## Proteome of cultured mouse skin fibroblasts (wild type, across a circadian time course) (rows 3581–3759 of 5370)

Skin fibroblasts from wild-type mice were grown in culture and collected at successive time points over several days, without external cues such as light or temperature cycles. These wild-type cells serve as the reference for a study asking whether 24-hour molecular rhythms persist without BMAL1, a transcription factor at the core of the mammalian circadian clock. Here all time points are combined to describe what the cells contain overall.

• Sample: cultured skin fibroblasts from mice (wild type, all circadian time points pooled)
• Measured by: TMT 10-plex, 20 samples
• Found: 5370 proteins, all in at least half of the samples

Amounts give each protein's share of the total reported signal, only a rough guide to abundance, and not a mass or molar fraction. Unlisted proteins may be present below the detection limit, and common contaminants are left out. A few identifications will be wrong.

| rank | gene name | protein id | protein name | abundance (ppm) | detected in |
| --- | --- | --- | --- | --- | --- |
| 3581 | Tst | P52196 | Thiosulfate sulfurtransferase | 27 | 20/20 |
| 3582 | Ttc39c | Q8VE09 | Tetratricopeptide repeat protein 39C | 27 | 20/20 |
| 3583 | Phf3 | B2RQG2 | PHD finger protein 3 | 27 | 20/20 |
| 3584 | Cwf19l1 | Q8CI33 | CWF19-like protein 1 | 27 | 20/20 |
| 3585 | Ppox | P51175 | Protoporphyrinogen oxidase | 27 | 20/20 |
| 3586 | Nle1 | Q8VEJ4 | Notchless protein homolog 1 | 26 | 20/20 |
| 3587 | Slc25a13 | Q9QXX4 | Electrogenic aspartate/glutamate antiporter SLC25A13, mitochondrial | 26 | 20/20 |
| 3588 | Bcl9l | Q67FY2 | B-cell CLL/lymphoma 9-like protein | 26 | 20/20 |
| 3589 | Hgsnat | Q3UDW8 | Heparan-alpha-glucosaminide N-acetyltransferase | 26 | 20/20 |
| 3590 | Cd1d1/Cd1d2 | P11609 | Antigen-presenting glycoprotein CD1d1 | 26 | 20/20 |
| 3591 | Snrnp27 | Q8K194 | U4/U6.U5 small nuclear ribonucleoprotein 27 kDa protein | 26 | 20/20 |
| 3592 | Nip7 | Q9CXK8 | 60S ribosome subunit biogenesis protein NIP7 homolog | 26 | 20/20 |
| 3593 | Ddt | O35215 | D-dopachrome decarboxylase | 26 | 20/20 |
| 3594 | Eif2b1 | Q99LC8 | Translation initiation factor eIF2B subunit alpha | 26 | 20/20 |
| 3595 | Ggps1 | Q9WTN0 | Geranylgeranyl pyrophosphate synthase | 26 | 20/20 |
| 3596 | Parg | O88622 | Poly(ADP-ribose) glycohydrolase | 26 | 20/20 |
| 3597 | Ndufb9 | Q9CQJ8 | NADH dehydrogenase [ubiquinone] 1 beta subcomplex subunit 9 | 26 | 20/20 |
| 3598 | Trip13 | Q3UA06 | Pachytene checkpoint protein 2 homolog | 26 | 20/20 |
| 3599 | Fmnl2 | A2APV2 | Formin-like protein 2 | 26 | 20/20 |
| 3600 | Ggt7 | Q99JP7 | Glutathione hydrolase 7 | 26 | 20/20 |
| 3601 | Bltp3b | A2RSJ4 | Bridge-like lipid transfer protein family member 3B | 26 | 20/20 |
| 3602 | Taf15 | Q8BQ46 | Protein Taf15 | 26 | 10/20 |
| 3603 | Nsrp1 | Q5NCR9 | Nuclear speckle splicing regulatory protein 1 | 26 | 20/20 |
| 3604 | Carnmt1 | Q80UY1 | Carnosine N-methyltransferase | 26 | 20/20 |
| 3605 | Rassf8 | Q8CJ96 | Ras association domain-containing protein 8 | 26 | 20/20 |
| 3606 | Rabepk | Q8VCH5 | Rab9 effector protein with kelch motifs | 26 | 20/20 |
| 3607 | Chrac1 | Q9JKP8 | Chromatin accessibility complex protein 1 | 26 | 20/20 |
| 3608 | Utp3 | Q9JI13 | Something about silencing protein 10 | 26 | 20/20 |
| 3609 | Trim12c | D3Z3L3 | Protein Trim12c | 26 | 20/20 |
| 3610 | Tgoln1/Tgoln2 | Q62313 | Trans-Golgi network integral membrane protein 1 | 26 | 20/20 |
| 3611 | Zc2hc1a | Q8BJH1 | Zinc finger C2HC domain-containing protein 1A | 26 | 20/20 |
| 3612 | Nipsnap1 | O55125 | Protein NipSnap homolog 1 | 26 | 20/20 |
| 3613 | Selenon | D3Z2R5 | Selenoprotein N | 26 | 20/20 |
| 3614 | Exosc5 | Q9CRA8 | Exosome complex component RRP46 | 26 | 20/20 |
| 3615 | Tjap1 | Q9DCD5 | Tight junction-associated protein 1 | 26 | 20/20 |
| 3616 | Lbp | Q61805 | Lipopolysaccharide-binding protein | 26 | 20/20 |
| 3617 | Acsf3 | Q3URE1 | Malonate--CoA ligase ACSF3, mitochondrial | 26 | 20/20 |
| 3618 | Rrs1 | Q9CYH6 | Ribosome biogenesis regulatory protein homolog | 26 | 20/20 |
| 3619 | Stn1 | Q8K2X3 | CST complex subunit STN1 | 26 | 20/20 |
| 3620 | Itga1 | Q3V3R4 | Integrin alpha-1 | 26 | 20/20 |
| 3621 | Uqcc2 | Q9CQY6 | Ubiquinol-cytochrome c reductase complex assembly factor 2 | 26 | 20/20 |
| 3622 | Grsf1 | Q8C5Q4 | G-rich sequence factor 1 | 26 | 20/20 |
| 3623 | Bud31 | Q6PGH1 | Protein BUD31 homolog | 26 | 20/20 |
| 3624 | Ddx18 | Q8K363 | ATP-dependent RNA helicase DDX18 | 26 | 20/20 |
| 3625 | Ahsa2 | Q8N9S3 | Activator of 90 kDa heat shock protein ATPase homolog 2 | 26 | 20/20 |
| 3626 | Ascc1 | Q9D8Z1 | Activating signal cointegrator 1 complex subunit 1 | 26 | 20/20 |
| 3627 | Wipi2 | Q80W47 | WD repeat domain phosphoinositide-interacting protein 2 | 26 | 20/20 |
| 3628 | Nop14 | Q8R3N1 | Nucleolar protein 14 | 26 | 20/20 |
| 3629 | Glce | Q9EPS3 | D-glucuronyl C5-epimerase | 26 | 20/20 |
| 3630 | Apc | Q61315 | Adenomatous polyposis coli protein | 26 | 20/20 |
| 3631 | Trir | Q9D735 | Telomerase RNA component interacting RNase | 26 | 20/20 |
| 3632 | Pip4p2 | Q9CZX7 | Type 2 phosphatidylinositol 4,5-bisphosphate 4-phosphatase | 26 | 20/20 |
| 3633 | Git2 | Q9JLQ2 | ARF GTPase-activating protein GIT2 | 26 | 20/20 |
| 3634 | Phkb | Q7TSH2 | Phosphorylase b kinase regulatory subunit beta | 26 | 20/20 |
| 3635 | Trmt5 | Q9D0C4 | tRNA (guanine(37)-N(1))-methyltransferase | 25 | 10/20 |
| 3636 | Scfd2 | Q8BTY8 | Sec1 family domain-containing protein 2 | 25 | 20/20 |
| 3637 | Rnf113a2 | Q14B01 | Protein Rnf113a2 | 25 | 20/20 |
| 3638 | Mrpl4 | Q9DCU6 | Large ribosomal subunit protein uL4m | 25 | 20/20 |
| 3639 | P33monox | Q9DBN4 | Putative monooxygenase p33MONOX | 25 | 20/20 |
| 3640 | Arhgap24 | Q8C4V1 | Rho GTPase-activating protein 24 | 25 | 20/20 |
| 3641 | Prpf3 | Q922U1 | U4/U6 small nuclear ribonucleoprotein Prp3 | 25 | 20/20 |
| 3642 | Ndufc2 | Q9CQ54 | NADH dehydrogenase [ubiquinone] 1 subunit C2 | 25 | 20/20 |
| 3643 | Alg1 | Q921Q3 | Chitobiosyldiphosphodolichol beta-mannosyltransferase | 25 | 20/20 |
| 3644 | Mrpl24 | Q9CQ06 | Large ribosomal subunit protein uL24m | 25 | 20/20 |
| 3645 | Cdc42ep1 | Q91W92 | Cdc42 effector protein 1 | 25 | 20/20 |
| 3646 | Fam171a2 | A2A699 | Protein FAM171A2 | 25 | 20/20 |
| 3647 | Arhgef25 | Q9CWR0 | Rho guanine nucleotide exchange factor 25 | 25 | 20/20 |
| 3648 | Zcchc8 | Q9CYA6 | Zinc finger CCHC domain-containing protein 8 | 25 | 20/20 |
| 3649 | Pdzd11 | Q9CZG9 | PDZ domain-containing protein 11 | 25 | 20/20 |
| 3650 | Il1rap | Q61730 | Interleukin-1 receptor accessory protein | 25 | 20/20 |
| 3651 | Snx7 | Q9CY18 | Sorting nexin-7 | 25 | 20/20 |
| 3652 | Kif1b | Q60575 | Kinesin-like protein KIF1B | 25 | 20/20 |
| 3653 | Tp53rkb | Q99PW4 | EKC/KEOPS complex subunit Tp53rkb | 25 | 20/20 |
| 3654 | Vnn1 | Q9Z0K8 | Pantetheinase | 25 | 20/20 |
| 3655 | Kcmf1 | Q80UY2 | E3 ubiquitin-protein ligase KCMF1 | 25 | 20/20 |
| 3656 | Cwc22 | Q8C5N3 | Pre-mRNA-splicing factor CWC22 homolog | 25 | 20/20 |
| 3657 | Sorcs2 | Q9EPR5 | VPS10 domain-containing receptor SorCS2 | 25 | 20/20 |
| 3658 | Ttyh3 | Q6P5F7 | Protein tweety homolog 3 | 25 | 20/20 |
| 3659 | Q5EBG8 | Q5EBG8 | Uncharacterized protein C1orf50 homolog | 25 | 20/20 |
| 3660 | 5730455P16Rik | Q9CYI0 | Protein Njmu-R1 | 25 | 20/20 |
| 3661 | Smc4 | Q8CG47 | Structural maintenance of chromosomes protein 4 | 25 | 20/20 |
| 3662 | Tgfbi | P82198 | Transforming growth factor-beta-induced protein ig-h3 | 25 | 20/20 |
| 3663 | Syne2 | Q6ZWQ0 | Nesprin-2 | 25 | 20/20 |
| 3664 | Sf3b4 | Q8QZY9 | Splicing factor 3B subunit 4 | 25 | 20/20 |
| 3665 | Chmp2a | Q9DB34 | Charged multivesicular body protein 2a | 25 | 20/20 |
| 3666 | Cog6 | Q8R3I3 | Conserved oligomeric Golgi complex subunit 6 | 25 | 20/20 |
| 3667 | Nfs1 | Q9Z1J3 | Cysteine desulfurase | 25 | 20/20 |
| 3668 | Dpp8 | Q80YA7 | Dipeptidyl peptidase 8 | 25 | 20/20 |
| 3669 | Gtf3c1 | Q8K284 | General transcription factor 3C polypeptide 1 | 25 | 20/20 |
| 3670 | Map3k7 | Q62073 | Mitogen-activated protein kinase kinase kinase 7 | 25 | 20/20 |
| 3671 | Selenoh | Q3UQA7 | Selenoprotein H | 25 | 20/20 |
| 3672 | Gnao1 | P18872 | Guanine nucleotide-binding protein G(o) subunit alpha | 25 | 20/20 |
| 3673 | Psmb9 | P28076 | Proteasome subunit beta type-9 | 25 | 20/20 |
| 3674 | Mrps7 | Q80X85 | Small ribosomal subunit protein uS7m | 25 | 20/20 |
| 3675 | Wnk2 | Q3UH66 | Serine/threonine-protein kinase WNK2 | 25 | 20/20 |
| 3676 | Prkab1 | Q9R078 | 5'-AMP-activated protein kinase subunit beta-1 | 25 | 20/20 |
| 3677 | Gdf2 | Q9WV56 | Growth/differentiation factor 2 | 25 | 20/20 |
| 3678 | Acbd5 | Q5XG73 | Acyl-CoA-binding domain-containing protein 5 | 25 | 20/20 |
| 3679 | Piezo1 | E2JF22 | Piezo-type mechanosensitive ion channel component 1 | 25 | 20/20 |
| 3680 | Cuedc2 | Q9CXX9 | CUE domain-containing protein 2 | 25 | 20/20 |
| 3681 | Nt5c3a | Q9D020 | Cytosolic 5'-nucleotidase 3A | 25 | 20/20 |
| 3682 | Lrp6 | O88572 | Low-density lipoprotein receptor-related protein 6 | 25 | 20/20 |
| 3683 | Rilpl1 | Q9JJC6 | RILP-like protein 1 | 25 | 20/20 |
| 3684 | Cactin | Q9CS00 | Splicing factor Cactin | 25 | 10/20 |
| 3685 | Epha4 | Q03137 | Ephrin type-A receptor 4 | 25 | 20/20 |
| 3686 | Kpna4 | O35343 | Importin subunit alpha-3 | 25 | 20/20 |
| 3687 | Tfe3 | Q64092 | Transcription factor E3 | 25 | 20/20 |
| 3688 | Arhgef10 | Q8C033 | Rho guanine nucleotide exchange factor 10 | 25 | 20/20 |
| 3689 | P2rx4 | Q9JJX6 | P2X purinoceptor 4 | 25 | 20/20 |
| 3690 | Cnot2 | Q8C5L3 | CCR4-NOT transcription complex subunit 2 | 25 | 20/20 |
| 3691 | Gcat | O88986 | 2-amino-3-ketobutyrate coenzyme A ligase, mitochondrial | 25 | 20/20 |
| 3692 | Col16a1 | Q8BLX7 | Collagen alpha-1(XVI) chain | 24 | 20/20 |
| 3693 | Degs1 | O09005 | Sphingolipid delta(4)-desaturase DES1 | 24 | 20/20 |
| 3694 | Smg6 | P61406 | Telomerase-binding protein EST1A | 24 | 20/20 |
| 3695 | Gpatch11 | Q3UFS4 | G patch domain-containing protein 11 | 24 | 10/20 |
| 3696 | Dnajc25 | A2ALW5 | DnaJ homolog subfamily C member 25 | 24 | 20/20 |
| 3697 | Mrpl3 | Q99N95 | Large ribosomal subunit protein uL3m | 24 | 20/20 |
| 3698 | Rb1cc1 | Q9ESK9 | RB1-inducible coiled-coil protein 1 | 24 | 20/20 |
| 3699 | Mdn1 | J3QMC5 | Protein Mdn1 | 24 | 20/20 |
| 3700 | Gar1 | Q9CY66 | H/ACA ribonucleoprotein complex subunit 1 | 24 | 20/20 |
| 3701 | Chd3 | B1AR17 | Protein Chd3 | 24 | 20/20 |
| 3702 | Rcl1 | Q9JJT0 | RNA 3'-terminal phosphate cyclase-like protein | 24 | 20/20 |
| 3703 | Slc12a2 | P55012 | Solute carrier family 12 member 2 | 24 | 20/20 |
| 3704 | Cebpb | P28033 | CCAAT/enhancer-binding protein beta | 24 | 20/20 |
| 3705 | Ube2j1 | Q9JJZ4 | Ubiquitin-conjugating enzyme E2 J1 | 24 | 20/20 |
| 3706 | Col4a6 | B1AVK5 | Protein Col4a6 | 24 | 20/20 |
| 3707 | Ubl7 | Q91W67 | Ubiquitin-like protein 7 | 24 | 20/20 |
| 3708 | Cept1 | Q8BGS7 | Choline/ethanolaminephosphotransferase 1 | 24 | 20/20 |
| 3709 | Mocs1 | Q5RKZ7 | Molybdenum cofactor biosynthesis protein 1 | 24 | 20/20 |
| 3710 | Nfya | P23708 | Nuclear transcription factor Y subunit alpha | 24 | 20/20 |
| 3711 | Srpk2 | O54781 | SRSF protein kinase 2 | 24 | 10/20 |
| 3712 | Wdfy2 | Q8BUB4 | WD repeat and FYVE domain-containing protein 2 | 24 | 20/20 |
| 3713 | Nup58 | Q8R332 | Nucleoporin p58/p45 | 24 | 20/20 |
| 3714 | Ift122 | Q6NWV3 | Intraflagellar transport protein 122 homolog | 24 | 20/20 |
| 3715 | Lsm12 | Q9D0R8 | Protein LSM12 | 24 | 20/20 |
| 3716 | Cpd | O89001 | Carboxypeptidase D | 24 | 20/20 |
| 3717 | Trip6 | Q9Z1Y4 | Thyroid receptor-interacting protein 6 | 24 | 20/20 |
| 3718 | Rfx1 | P48377 | MHC class II regulatory factor RFX1 | 24 | 20/20 |
| 3719 | Rtn3 | Q9ES97 | Reticulon-3 | 24 | 20/20 |
| 3720 | Arhgap18 | Q8K0Q5 | Rho GTPase-activating protein 18 | 24 | 20/20 |
| 3721 | Rnaseh2a | Q9CWY8 | Ribonuclease H2 subunit A | 24 | 20/20 |
| 3722 | Ddx41 | Q91VN6 | Probable ATP-dependent RNA helicase DDX41 | 24 | 10/20 |
| 3723 | Sde2 | Q8K1J5 | Splicing regulator SDE2 | 24 | 20/20 |
| 3724 | Synrg | Q5SV85 | Synergin gamma | 24 | 20/20 |
| 3725 | Fbln1 | Q08879 | Fibulin-1 | 24 | 20/20 |
| 3726 | Hmg20a | Q9DC33 | High mobility group protein 20A | 24 | 20/20 |
| 3727 | Prpsap2 | Q8R574 | Phosphoribosyl pyrophosphate synthase-associated protein 2 | 24 | 20/20 |
| 3728 | Otud4 | B2RRE7 | OTU domain-containing protein 4 | 24 | 20/20 |
| 3729 | Tab1 | Q8CF89 | TGF-beta-activated kinase 1 and MAP3K7-binding protein 1 | 24 | 20/20 |
| 3730 | Trappc5 | Q9CQA1 | Trafficking protein particle complex subunit 5 | 24 | 20/20 |
| 3731 | C1ra/C1rb | Q8CG16 | Complement C1r-A subcomponent | 24 | 20/20 |
| 3732 | Tbrg4 | Q91YM4 | FAST kinase domain-containing protein 4 | 24 | 20/20 |
| 3733 | Mrpl39 | Q9JKF7 | Large ribosomal subunit protein mL39 | 24 | 20/20 |
| 3734 | Nif3l1 | Q9EQ80 | NIF3-like protein 1 | 24 | 20/20 |
| 3735 | Nbn | Q9R207 | Nibrin | 24 | 20/20 |
| 3736 | Rad21 | Q61550 | Double-strand-break repair protein rad21 homolog | 24 | 20/20 |
| 3737 | Pin4 | Q9CWW6 | Peptidyl-prolyl cis-trans isomerase NIMA-interacting 4 | 24 | 20/20 |
| 3738 | Abat | P61922 | 4-aminobutyrate aminotransferase, mitochondrial | 24 | 20/20 |
| 3739 | Spast | Q9QYY8 | Spastin | 24 | 10/20 |
| 3740 | Gnaq | P21279 | Guanine nucleotide-binding protein G(q) subunit alpha | 24 | 20/20 |
| 3741 | Nelfcd | Q922L6 | Negative elongation factor D | 24 | 20/20 |
| 3742 | Pclo | Q9QYX7 | Protein piccolo | 24 | 20/20 |
| 3743 | Ak9 | G3UYQ4 | Adenylate kinase 9 | 24 | 20/20 |
| 3744 | Scamp5 | Q9JKD3 | Secretory carrier-associated membrane protein 5 | 24 | 20/20 |
| 3745 | Rsrc1 | Q9DBU6 | Serine/Arginine-related protein 53 | 24 | 20/20 |
| 3746 | Helb | Q6NVF4 | DNA helicase B | 24 | 20/20 |
| 3747 | Ssbp3/Ssbp2 | Q9D032 | Single-stranded DNA-binding protein 3 | 24 | 20/20 |
| 3748 | Cpne2 | P59108 | Copine-2 | 23 | 20/20 |
| 3749 | Med16 | Q6PGF3 | Mediator of RNA polymerase II transcription subunit 16 | 23 | 20/20 |
| 3750 | Med15 | Q924H2 | Mediator of RNA polymerase II transcription subunit 15 | 23 | 20/20 |
| 3751 | Snupn | Q80W37 | Snurportin-1 | 23 | 20/20 |
| 3752 | Mix23 | Q8R3Q6 | Protein MIX23 | 23 | 20/20 |
| 3753 | Antxr2 | Q6DFX2 | Anthrax toxin receptor 2 | 23 | 20/20 |
| 3754 | Hdac7 | Q8C2B3 | Histone deacetylase 7 | 23 | 20/20 |
| 3755 | Prrx1/Prrx2 | P63013 | Paired mesoderm homeobox protein 1 | 23 | 20/20 |
| 3756 | Arhgap5 | P97393 | Rho GTPase-activating protein 5 | 23 | 20/20 |
| 3757 | Nabp2 | Q8R2Y9 | SOSS complex subunit B1 | 23 | 20/20 |
| 3758 | 2210013O21Rik | A0A0N4SUI7 | Protein 2210013O21Rik | 23 | 20/20 |
| 3759 | Dnajb6 | O54946 | DnaJ homolog subfamily B member 6 | 23 | 20/20 |